## SPG7, AAA domain-containing protein, Gallus gallus [R4GI64]

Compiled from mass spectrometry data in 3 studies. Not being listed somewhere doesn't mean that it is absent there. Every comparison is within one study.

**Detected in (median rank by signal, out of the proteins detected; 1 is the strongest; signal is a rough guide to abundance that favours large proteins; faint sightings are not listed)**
- liver; rank 2200 of 5300 (1 study)
- DT40 cells; rank 2800 of 6100 (1 study)

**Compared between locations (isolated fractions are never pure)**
- migrasomes (trypsin) vs cell body [Gallus gallus embryo cells]: 1.9× higher (n=2)